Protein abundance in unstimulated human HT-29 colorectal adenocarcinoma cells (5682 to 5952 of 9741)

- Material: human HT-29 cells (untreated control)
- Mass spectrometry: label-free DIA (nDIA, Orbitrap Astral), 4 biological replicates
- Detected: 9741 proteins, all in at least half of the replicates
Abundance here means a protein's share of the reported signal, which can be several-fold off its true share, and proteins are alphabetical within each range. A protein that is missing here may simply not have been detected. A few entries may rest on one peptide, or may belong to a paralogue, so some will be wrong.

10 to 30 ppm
ABCB6 [Q9NP58]; ABCB8 [Q9NUT2]; ABCG2 [Q9UNQ0]; ACBD7 [Q8N6N7]; ACTMAP [Q5BKX5]; ACTR6 [Q9GZN1]; ADAM15 [Q13444]; ADCY6 [O43306]; AFTPH [Q6ULP2]; AGFG2 [O95081]; AHDC1 [Q5TGY3]; AHNAK2 [Q8IVF2]; AKR1C2 [P52895].
AKTIP [Q9H8T0]; AMFR [Q9UKV5]; AMMECR1 [Q9Y4X0]; ANKEF1 [Q9NU02]; ANKRD10 [Q9NXR5]; ANKRD52 [Q8NB46]; AP1S3 [Q96PC3]; AP3M2 [P53677]; APOBEC3B [Q9UH17]; ARID4B [Q4LE39]; ARL6IP6 [Q8N6S5]; ARMC9 [Q7Z3E5]; ATG13 [O75143].
ATR [Q13535]; B3GNT3 [Q9Y2A9]; B4GAT1 [O43505]; BAG1 [Q99933]; BAK1 [Q16611]; BCAR3 [O75815]; BCL7B [Q9BQE9]; BGN [P21810]; BLTP3B [A0JNW5]; BORCS6 [Q96GS4]; BPGM [P07738]; BRAF [P15056]; BRD9 [Q9H8M2].
BRMS1 [Q9HCU9]; C1GALT1C1 [Q96EU7]; CACUL1 [Q86Y37]; CAMSAP2 [Q08AD1]; CASC3 [O15234]; CCDC186 [Q7Z3E2]; CCM2 [Q9BSQ5]; CCNL1 [Q9UK58]; CCNY [Q8ND76]; CCNYL1 [Q8N7R7]; CD320 [Q9NPF0]; CDC45 [O75419]; CDKN2B [P42772].
CEACAM6 [P40199]; CEP55 [Q53EZ4]; CHAC2 [Q8WUX2]; CHAF1A [Q13111]; CHPF2 [Q9P2E5]; CKS1B [P61024]; CLCN3 [P51790]; CLCN5 [P51795]; CLEC16A [Q2KHT3]; CLEC3A [O75596]; CMTR2 [Q8IYT2]; CNKSR1 [Q969H4]; CNOT6L [Q96LI5].
COMTD1 [Q86VU5]; CYB5R2 [Q6BCY4]; DDA1 [Q9BW61]; DENND4A [Q7Z401]; DEPTOR [Q8TB45]; DIAPH3 [Q9NSV4]; DLGAP5 [Q15398]; DNAJA4 [Q8WW22]; DNMT3A [Q9Y6K1]; DNTTIP1 [Q9H147]; DPY19L3 [Q6ZPD9]; DYRK1B [Q9Y463]; E2F5 [Q15329].
ENGASE [Q8NFI3]; EPG5 [Q9HCE0]; ERCC5 [P28715]; EXTL2 [Q9UBQ6]; FAM111A [Q96PZ2]; FAM168B [A1KXE4]; FAR2 [Q96K12]; FARP2 [O94887]; FBXO30 [Q8TB52]; FCGBP [Q9Y6R7]; FOXO3B [A0A2Z4LIS9]; GAMT [Q14353]; GET1 [O00258].
GGACT [Q9BVM4]; GMEB1 [Q9Y692]; GMIP [Q9P107]; GMPR [P36959]; GNA12 [Q03113]; GPRC5C [Q9NQ84]; GPS2 [Q13227]; GRPEL2 [Q8TAA5]; GSDMA [Q96QA5]; GXYLT1 [Q4G148]; HAX1 [O00165]; HERC5 [Q9UII4]; HERPUD1 [Q15011].
HOXC13 [P31276]; HPS3 [Q969F9]; HPS5 [Q9UPZ3]; IFI44 [Q8TCB0]; IFT56 [A0AVF1]; IFT88 [Q13099]; IGFBP6 [P24592]; IGSF3 [O75054]; IMPACT [Q9P2X3]; ISG20L2 [Q9H9L3]; ITFG1 [Q8TB96]; ITM2B [Q9Y287]; JMY [Q8N9B5].
KALRN [O60229]; KBTBD4 [Q9NVX7]; KDELR3 [O43731]; KDM4A [O75164]; KIDINS220 [Q9ULH0]; KIF16B [Q96L93]; KLF3 [P57682]; KMT2D [O14686]; KTI12 [Q96EK9]; LATS1 [O95835]; LIG4 [P49917]; LIMS2 [Q7Z4I7]; LITAF [Q99732].
LONP2 [Q86WA8]; LPIN2 [Q92539]; LRRC7 [Q96NW7]; MAD2L1BP [Q15013]; MAGI3 [Q5TCQ9]; MALSU1 [Q96EH3]; MAN2A2 [P49641]; MAN2B2 [Q9Y2E5]; MAP2 [P11137]; MAP4K2 [Q12851]; MAPRE3 [Q9UPY8]; MBP [P02686]; MBTD1 [Q05BQ5].
MED13 [Q9UHV7]; MED22 [Q15528]; MED31 [Q9Y3C7]; MFSD1 [Q9H3U5]; MGAT5 [Q09328]; MIDEAS [Q6PJG2]; MINDY3 [Q9H8M7]; MINK1 [Q8N4C8]; MLPH [Q9BV36]; MTMR12 [Q9C0I1]; NCKAP5L [Q9HCH0]; NDUFAF5 [Q5TEU4]; NEDD1 [Q8NHV4].
NEPRO [Q6NW34]; NHSL1 [Q5SYE7]; NOA1 [Q8NC60]; NOTCH2 [Q04721]; NOX1 [Q9Y5S8]; NRBF2 [Q96F24]; NSD3 [Q9BZ95]; NSMCE4A [Q9NXX6]; NSUN6 [Q8TEA1]; NYNRIN [Q9P2P1]; OPLAH [O14841]; PAIP2 [Q9BPZ3]; PAN3 [Q58A45].
PCBD2 [Q9H0N5]; PCNT [O95613]; PEDS1 [A5PLL7]; PEX5 [P50542]; PEX6 [Q13608]; PITPNC1 [Q9UKF7]; PMF1 [Q6P1K2]; POLA2 [Q14181]; POLR2D [O15514]; PPP2CB [P62714]; PRKCB [P05771]; PRPF39 [Q86UA1]; PRR12 [Q9ULL5].
PTPN7 [P35236]; PUS7L [Q9H0K6]; PYGO2 [Q9BRQ0]; RAB11A [P62491]; RAB33B [Q9H082]; RABGAP1L [Q5R372]; RAD1 [O60671]; RALGAPA2 [Q2PPJ7]; RASA4 [O43374]; RBM45 [Q8IUH3]; RECQL4 [O94761]; REL [Q04864]; RHBDD2 [Q6NTF9].
RHBDF1 [Q96CC6]; RIPK2 [O43353]; RMND5A [Q9H871]; RNF113A [O15541]; RNF25 [Q96BH1]; RNF31 [Q96EP0]; RPP14 [O95059]; RRAGC [Q9HB90]; RUFY3 [Q7L099]; SAMD9L [Q8IVG5]; SARDH [Q9UL12]; SEMA6D [Q8NFY4]; SETD1A [O15047].
SETDB1 [Q15047]; SGK2 [Q9HBY8]; SH3BP2 [P78314]; SHROOM1 [Q2M3G4]; SIK3 [Q9Y2K2]; SIL1 [Q9H173]; SIPA1 [Q96FS4]; SKI [P12755]; SLC18B1 [Q6NT16]; SLC25A23 [Q9BV35]; SLC25A32 [Q9H2D1]; SLC35F6 [Q8N357]; SLC39A11 [Q8N1S5].
SLC41A3 [Q96GZ6]; SPRY2 [O43597]; SRR [Q9GZT4]; SSBP3 [Q9BWW4]; ST6GAL1 [P15907]; STX18 [Q9P2W9]; SUMF1 [Q8NBK3]; SYNJ1 [O43426]; TAB2 [Q9NYJ8]; TAF10 [Q12962]; TBC1D2 [Q9BYX2]; TBC1D20 [Q96BZ9]; TBC1D22B [Q9NU19].
TBCEL [Q5QJ74]; TBPL1 [P62380]; TCEAL3 [Q969E4]; TEP1 [Q99973]; TESMIN [Q9Y4I5]; TFE3 [P19532]; TGFBI [Q15582]; TMEM120A [Q9BXJ8]; TMEM177 [Q53S58]; TMEM54 [Q969K7]; TNRC6B [Q9UPQ9]; TNS1 [Q9HBL0]; TPBG [Q13641].
TRAPPC6A [O75865]; TRAPPC8 [Q9Y2L5]; TRIM22 [Q8IYM9]; TRMT61B [Q9BVS5]; TSEN54 [Q7Z6J9]; TSPAN13 [O95857]; TSPYL1 [Q9H0U9]; TTC13 [Q8NBP0]; UBL7 [Q96S82]; UBTD1 [Q9HAC8]; UGCG [Q16739]; UHRF2 [Q96PU4]; UNK [Q9C0B0].
UPP1 [Q16831]; USB1 [Q9BQ65]; VKORC1 [Q9BQB6]; VMA12 [Q8N511]; VRK2 [Q86Y07]; WEE1 [P30291]; ZFYVE1 [Q9HBF4]; ZNF292 [O60281]; ZNF384 [Q8TF68]; ZNRF2 [Q8NHG8]; ZWINT [O95229].